Zea mays General regulatory factor2 (LOC100279512) [K7TL05]

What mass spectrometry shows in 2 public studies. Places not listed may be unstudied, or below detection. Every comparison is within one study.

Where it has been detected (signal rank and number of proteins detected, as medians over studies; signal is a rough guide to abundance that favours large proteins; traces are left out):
- embryo — no. 260 of 1700 (1 study)
- leaf — no. 260 of 1200 (1 study)
- callus — no. 570 of 1400 (1 study)

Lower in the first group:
- callus induced from immature embryo (one month) vs immature embryo [callus induced in culture from immature zygotic embryos of maize Tuxpeño VS-535 vs immature zygotic embryos of maize Tuxpeño VS-535]: 2-fold (n=3)
- callus induced from mature embryo (one month) vs mature embryo [callus induced in culture from mature zygotic embryos of maize Tuxpeño VS-535 vs mature zygotic embryos of maize Tuxpeño VS-535]: 3.4-fold (n=3)